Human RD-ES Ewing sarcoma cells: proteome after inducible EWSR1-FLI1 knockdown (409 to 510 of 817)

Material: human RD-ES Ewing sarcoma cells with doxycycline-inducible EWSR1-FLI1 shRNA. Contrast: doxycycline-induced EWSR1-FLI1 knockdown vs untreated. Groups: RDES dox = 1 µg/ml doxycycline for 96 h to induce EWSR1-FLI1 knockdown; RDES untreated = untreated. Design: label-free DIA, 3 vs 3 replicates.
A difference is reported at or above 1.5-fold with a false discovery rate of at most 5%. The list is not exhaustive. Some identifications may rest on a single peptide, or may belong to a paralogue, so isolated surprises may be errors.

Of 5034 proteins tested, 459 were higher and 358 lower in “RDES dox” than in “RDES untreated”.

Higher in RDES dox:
{"gene": "MAN1B1", "accession": "Q9UKM7", "protein_name": "Endoplasmic reticulum mannosyl-oligosaccharide 1,2-alpha-mannosidase", "fold": "1.8-fold", "consistent_replicates": "3/3"}
{"gene": "SLC48A1", "accession": "Q6P1K1", "protein_name": "Heme transporter HRG1", "fold": "1.8-fold", "consistent_replicates": "3/3"}
{"gene": "G6PD", "accession": "P11413", "protein_name": "Glucose-6-phosphate 1-dehydrogenase", "fold": "1.8-fold", "consistent_replicates": "3/3"}
{"gene": "MXRA7", "accession": "P84157", "protein_name": "Matrix-remodeling-associated protein 7", "fold": "1.8-fold", "consistent_replicates": "3/3"}
{"gene": "CAPN1", "accession": "P07384", "protein_name": "Calpain-1 catalytic subunit", "fold": "1.8-fold", "consistent_replicates": "3/3"}
{"gene": "DCLK1", "accession": "O15075", "protein_name": "Serine/threonine-protein kinase DCLK1", "fold": "1.8-fold", "consistent_replicates": "3/3"}
{"gene": "MESD", "accession": "Q14696", "protein_name": "LRP chaperone MESD", "fold": "1.8-fold", "consistent_replicates": "3/3"}
{"gene": "FZD2", "accession": "Q14332", "protein_name": "Frizzled-2", "fold": "1.8-fold", "consistent_replicates": "3/3"}
{"gene": "MLYCD", "accession": "O95822", "protein_name": "Malonyl-CoA decarboxylase, mitochondrial", "fold": "1.8-fold", "consistent_replicates": "3/3"}
{"gene": "USP54", "accession": "Q70EL1", "protein_name": "Ubiquitin carboxyl-terminal hydrolase 54", "fold": "1.8-fold", "consistent_replicates": "3/3"}
{"gene": "HMGN4", "accession": "O00479", "protein_name": "High mobility group nucleosome-binding domain-containing protein 4", "fold": "1.8-fold", "consistent_replicates": "3/3"}
{"gene": "KRT18", "accession": "P05783", "protein_name": "Keratin, type I cytoskeletal 18", "fold": "1.8-fold", "consistent_replicates": "3/3"}
{"gene": "WWP2", "accession": "O00308", "protein_name": "NEDD4-like E3 ubiquitin-protein ligase WWP2", "fold": "1.8-fold", "consistent_replicates": "3/3"}
{"gene": "NIPSNAP1", "accession": "Q9BPW8", "protein_name": "Protein NipSnap homolog 1", "fold": "1.8-fold", "consistent_replicates": "3/3"}
{"gene": "ZNF532", "accession": "Q9HCE3", "protein_name": "Zinc finger protein 532", "fold": "1.8-fold", "consistent_replicates": "3/3"}
{"gene": "KMT2B", "accession": "Q9UMN6", "protein_name": "Histone-lysine N-methyltransferase 2B", "fold": "1.8-fold", "consistent_replicates": "3/3"}
{"gene": "UBE2E3", "accession": "Q969T4", "protein_name": "Ubiquitin-conjugating enzyme E2 E3", "fold": "1.8-fold", "consistent_replicates": "3/3"}
{"gene": "DNAAF5", "accession": "Q86Y56", "protein_name": "Dynein axonemal assembly factor 5", "fold": "1.8-fold", "consistent_replicates": "3/3"}
{"gene": "TCP11L1", "accession": "Q9NUJ3", "protein_name": "T-complex protein 11-like protein 1", "fold": "1.8-fold", "consistent_replicates": "3/3"}
{"gene": "ARHGAP18", "accession": "Q8N392", "protein_name": "Rho GTPase-activating protein 18", "fold": "1.8-fold", "consistent_replicates": "3/3"}
{"gene": "CKAP4", "accession": "Q07065", "protein_name": "Cytoskeleton-associated protein 4", "fold": "1.8-fold", "consistent_replicates": "3/3"}
{"gene": "KRAS", "accession": "P01116", "protein_name": "GTPase KRas", "fold": "1.8-fold", "consistent_replicates": "3/3"}
{"gene": "PSIP1", "accession": "O75475", "protein_name": "PC4 and SFRS1-interacting protein", "fold": "1.8-fold", "consistent_replicates": "3/3"}
{"gene": "CEP350", "accession": "Q5VT06", "protein_name": "Centrosome-associated protein 350", "fold": "1.8-fold", "consistent_replicates": "3/3"}
{"gene": "CEP43", "accession": "O95684", "protein_name": "Centrosomal protein 43", "fold": "1.8-fold", "consistent_replicates": "3/3"}
{"gene": "SYT1", "accession": "P21579", "protein_name": "Synaptotagmin-1", "fold": "1.8-fold", "consistent_replicates": "3/3"}
{"gene": "ITGAV", "accession": "P06756", "protein_name": "Integrin alpha-V", "fold": "1.8-fold", "consistent_replicates": "3/3"}
{"gene": "WDR48", "accession": "Q8TAF3", "protein_name": "WD repeat-containing protein 48", "fold": "1.8-fold", "consistent_replicates": "3/3"}
{"gene": "PTPN9", "accession": "P43378", "protein_name": "Tyrosine-protein phosphatase non-receptor type 9", "fold": "1.8-fold", "consistent_replicates": "3/3"}
{"gene": "SNTB2", "accession": "Q13425", "protein_name": "Beta-2-syntrophin", "fold": "1.8-fold", "consistent_replicates": "3/3"}
{"gene": "PDIA3", "accession": "P30101", "protein_name": "Protein disulfide-isomerase A3", "fold": "1.8-fold", "consistent_replicates": "3/3"}
{"gene": "YEATS2", "accession": "Q9ULM3", "protein_name": "YEATS domain-containing protein 2", "fold": "1.8-fold", "consistent_replicates": "3/3"}
{"gene": "CYFIP2", "accession": "Q96F07", "protein_name": "Cytoplasmic FMR1-interacting protein 2", "fold": "1.8-fold", "consistent_replicates": "3/3"}
{"gene": "CYSTM1", "accession": "Q9H1C7", "protein_name": "Cysteine-rich and transmembrane domain-containing protein 1", "fold": "1.8-fold", "consistent_replicates": "3/3"}
{"gene": "WARS1", "accession": "P23381", "protein_name": "Tryptophan--tRNA ligase, cytoplasmic", "fold": "1.8-fold", "consistent_replicates": "3/3"}
{"gene": "ERMP1", "accession": "Q7Z2K6", "protein_name": "Endoplasmic reticulum metallopeptidase 1", "fold": "1.8-fold", "consistent_replicates": "3/3"}
{"gene": "TMED4", "accession": "Q7Z7H5", "protein_name": "Transmembrane emp24 domain-containing protein 4", "fold": "1.8-fold", "consistent_replicates": "3/3"}
{"gene": "LRP1", "accession": "Q07954", "protein_name": "Prolow-density lipoprotein receptor-related protein 1", "fold": "1.8-fold", "consistent_replicates": "3/3"}
{"gene": "CD2AP", "accession": "Q9Y5K6", "protein_name": "CD2-associated protein", "fold": "1.8-fold", "consistent_replicates": "3/3"}
{"gene": "TMEM192", "accession": "Q8IY95", "protein_name": "Transmembrane protein 192", "fold": "1.8-fold", "consistent_replicates": "3/3"}
{"gene": "RAB12", "accession": "Q6IQ22", "protein_name": "Ras-related protein Rab-12", "fold": "1.8-fold", "consistent_replicates": "3/3"}
{"gene": "ARPC1B", "accession": "O15143", "protein_name": "Actin-related protein 2/3 complex subunit 1B", "fold": "1.8-fold", "consistent_replicates": "3/3"}
{"gene": "HS6ST2", "accession": "Q96MM7", "protein_name": "Heparan-sulfate 6-O-sulfotransferase 2", "fold": "1.8-fold", "consistent_replicates": "3/3"}
{"gene": "ARHGEF40", "accession": "Q8TER5", "protein_name": "Rho guanine nucleotide exchange factor 40", "fold": "1.8-fold", "consistent_replicates": "3/3"}
{"gene": "MVK", "accession": "Q03426", "protein_name": "Mevalonate kinase", "fold": "1.8-fold", "consistent_replicates": "3/3"}
{"gene": "CHSY1", "accession": "Q86X52", "protein_name": "Chondroitin sulfate synthase 1", "fold": "1.8-fold", "consistent_replicates": "3/3"}
{"gene": "CASP9", "accession": "P55211", "protein_name": "Caspase-9", "fold": "1.8-fold", "consistent_replicates": "3/3"}
{"gene": "WIPI2", "accession": "Q9Y4P8", "protein_name": "WD repeat domain phosphoinositide-interacting protein 2", "fold": "1.7-fold", "consistent_replicates": "3/3"}
{"gene": "DYSF", "accession": "O75923", "protein_name": "Dysferlin", "fold": "1.7-fold", "consistent_replicates": "3/3"}
{"gene": "EHD3", "accession": "Q9NZN3", "protein_name": "EH domain-containing protein 3", "fold": "1.7-fold", "consistent_replicates": "3/3"}
{"gene": "EHD1", "accession": "Q9H4M9", "protein_name": "EH domain-containing protein 1", "fold": "1.7-fold", "consistent_replicates": "3/3"}

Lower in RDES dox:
{"gene": "CASP4", "accession": "P49662", "protein": "Caspase-4", "fold": "1.7-fold", "consistent_replicates": "3/3"}
{"gene": "PLK1", "accession": "P53350", "protein": "Serine/threonine-protein kinase PLK1", "fold": "1.7-fold", "consistent_replicates": "3/3"}
{"gene": "EYA3", "accession": "Q99504", "protein": "Protein phosphatase EYA3", "fold": "1.7-fold", "consistent_replicates": "3/3"}
{"gene": "PRC1", "accession": "O43663", "protein": "Protein regulator of cytokinesis 1", "fold": "1.7-fold", "consistent_replicates": "3/3"}
{"gene": "SLBP", "accession": "Q14493", "protein": "Histone RNA hairpin-binding protein", "fold": "1.7-fold", "consistent_replicates": "3/3"}
{"gene": "IPO11", "accession": "Q9UI26", "protein": "Importin-11", "fold": "1.7-fold", "consistent_replicates": "3/3"}
{"gene": "PPP1CC", "accession": "P36873", "protein": "Serine/threonine-protein phosphatase PP1-gamma catalytic subunit", "fold": "1.7-fold", "consistent_replicates": "3/3"}
{"gene": "HOOK1", "accession": "Q9UJC3", "protein": "Protein Hook homolog 1", "fold": "1.7-fold", "consistent_replicates": "3/3"}
{"gene": "RAB44", "accession": "Q7Z6P3", "protein": "Ras-related protein Rab-44", "fold": "1.7-fold", "consistent_replicates": "3/3"}
{"gene": "PDCD10", "accession": "Q9BUL8", "protein": "Programmed cell death protein 10", "fold": "1.7-fold", "consistent_replicates": "3/3"}
{"gene": "PNO1", "accession": "Q9NRX1", "protein": "RNA-binding protein PNO1", "fold": "1.7-fold", "consistent_replicates": "3/3"}
{"gene": "PPP1R8", "accession": "Q12972", "protein": "Nuclear inhibitor of protein phosphatase 1", "fold": "1.7-fold", "consistent_replicates": "3/3"}
{"gene": "ACBD6", "accession": "Q9BR61", "protein": "Acyl-CoA-binding domain-containing protein 6", "fold": "1.7-fold", "consistent_replicates": "3/3"}
{"gene": "CAB39", "accession": "Q9Y376", "protein": "Calcium-binding protein 39", "fold": "1.7-fold", "consistent_replicates": "3/3"}
{"gene": "ABL2", "accession": "P42684", "protein": "Tyrosine-protein kinase ABL2", "fold": "1.7-fold", "consistent_replicates": "3/3"}
{"gene": "MCMBP", "accession": "Q9BTE3", "protein": "Mini-chromosome maintenance complex-binding protein", "fold": "1.7-fold", "consistent_replicates": "3/3"}
{"gene": "MCM2", "accession": "P49736", "protein": "DNA replication licensing factor MCM2", "fold": "1.7-fold", "consistent_replicates": "3/3"}
{"gene": "DCUN1D1", "accession": "Q96GG9", "protein": "DCN1-like protein 1", "fold": "1.7-fold", "consistent_replicates": "3/3"}
{"gene": "TMEM87A", "accession": "Q8NBN3", "protein": "Transmembrane protein 87A", "fold": "1.7-fold", "consistent_replicates": "3/3"}
{"gene": "TOE1", "accession": "Q96GM8", "protein": "Target of EGR1 protein 1", "fold": "1.7-fold", "consistent_replicates": "3/3"}
{"gene": "BYSL", "accession": "Q13895", "protein": "Bystin", "fold": "1.7-fold", "consistent_replicates": "3/3"}
{"gene": "NDUFA7", "accession": "O95182", "protein": "NADH dehydrogenase [ubiquinone] 1 alpha subcomplex subunit 7", "fold": "1.7-fold", "consistent_replicates": "3/3"}
{"gene": "TPST1", "accession": "O60507", "protein": "Protein-tyrosine sulfotransferase 1", "fold": "1.7-fold", "consistent_replicates": "3/3"}
{"gene": "CKS1B", "accession": "P61024", "protein": "Cyclin-dependent kinases regulatory subunit 1", "fold": "1.7-fold", "consistent_replicates": "3/3"}
{"gene": "CDK2", "accession": "P24941", "protein": "Cyclin-dependent kinase 2", "fold": "1.7-fold", "consistent_replicates": "3/3"}
{"gene": "SNX18", "accession": "Q96RF0", "protein": "Sorting nexin-18", "fold": "1.7-fold", "consistent_replicates": "3/3"}
{"gene": "LEPROT", "accession": "O15243", "protein": "Leptin receptor gene-related protein", "fold": "1.7-fold", "consistent_replicates": "3/3"}
{"gene": "PSMG1", "accession": "O95456", "protein": "Proteasome assembly chaperone 1", "fold": "1.7-fold", "consistent_replicates": "3/3"}
{"gene": "NDRG3", "accession": "Q9UGV2", "protein": "Protein NDRG3", "fold": "1.7-fold", "consistent_replicates": "3/3"}
{"gene": "CHAF1B", "accession": "Q13112", "protein": "Chromatin assembly factor 1 subunit B", "fold": "1.7-fold", "consistent_replicates": "3/3"}
{"gene": "RIOK2", "accession": "Q9BVS4", "protein": "Serine/threonine-protein kinase RIO2", "fold": "1.7-fold", "consistent_replicates": "3/3"}
{"gene": "CD248", "accession": "Q9HCU0", "protein": "Endosialin", "fold": "1.7-fold", "consistent_replicates": "3/3"}
{"gene": "HSPH1", "accession": "Q92598", "protein": "Heat shock protein 105 kDa", "fold": "1.7-fold", "consistent_replicates": "3/3"}
{"gene": "TXN2", "accession": "Q99757", "protein": "Thioredoxin, mitochondrial", "fold": "1.7-fold", "consistent_replicates": "3/3"}
{"gene": "PHF20L1", "accession": "A8MW92", "protein": "PHD finger protein 20-like protein 1", "fold": "1.7-fold", "consistent_replicates": "3/3"}
{"gene": "TXLNA", "accession": "P40222", "protein": "Alpha-taxilin", "fold": "1.7-fold", "consistent_replicates": "3/3"}
{"gene": "TRAPPC2L", "accession": "Q9UL33", "protein": "Trafficking protein particle complex subunit 2-like protein", "fold": "1.7-fold", "consistent_replicates": "3/3"}
{"gene": "NACA4P", "accession": "Q9BZK3", "protein": "Putative nascent polypeptide-associated complex subunit alpha-like protein", "fold": "1.6-fold", "consistent_replicates": "3/3"}
{"gene": "SIRPA", "accession": "P78324", "protein": "Tyrosine-protein phosphatase non-receptor type substrate 1", "fold": "1.6-fold", "consistent_replicates": "3/3"}
{"gene": "EPN3", "accession": "Q9H201", "protein": "Epsin-3", "fold": "1.6-fold", "consistent_replicates": "3/3"}
{"gene": "DNMT1", "accession": "P26358", "protein": "DNA (cytosine-5)-methyltransferase 1", "fold": "1.6-fold", "consistent_replicates": "3/3"}
{"gene": "MAD2L1BP", "accession": "Q15013", "protein": "MAD2L1-binding protein", "fold": "1.6-fold", "consistent_replicates": "3/3"}
{"gene": "MRPL58", "accession": "Q14197", "protein": "Large ribosomal subunit protein mL62", "fold": "1.6-fold", "consistent_replicates": "3/3"}
{"gene": "DDX19A", "accession": "Q9NUU7", "protein": "ATP-dependent RNA helicase DDX19A", "fold": "1.6-fold", "consistent_replicates": "3/3"}
{"gene": "PDLIM5", "accession": "Q96HC4", "protein": "PDZ and LIM domain protein 5", "fold": "1.6-fold", "consistent_replicates": "3/3"}
{"gene": "OCIAD2", "accession": "Q56VL3", "protein": "OCIA domain-containing protein 2", "fold": "1.6-fold", "consistent_replicates": "3/3"}
{"gene": "ALOX5", "accession": "P09917", "protein": "Polyunsaturated fatty acid 5-lipoxygenase", "fold": "1.6-fold", "consistent_replicates": "3/3"}
{"gene": "MRPL41", "accession": "Q8IXM3", "protein": "Large ribosomal subunit protein mL41", "fold": "1.6-fold", "consistent_replicates": "3/3"}
{"gene": "RANGAP1", "accession": "P46060", "protein": "Ran GTPase-activating protein 1", "fold": "1.6-fold", "consistent_replicates": "3/3"}
{"gene": "ASB6", "accession": "Q9NWX5", "protein": "Ankyrin repeat and SOCS box protein 6", "fold": "1.6-fold", "consistent_replicates": "3/3"}
{"gene": "TIMM22", "accession": "Q9Y584", "protein": "Mitochondrial import inner membrane translocase subunit Tim22", "fold": "1.6-fold", "consistent_replicates": "3/3"}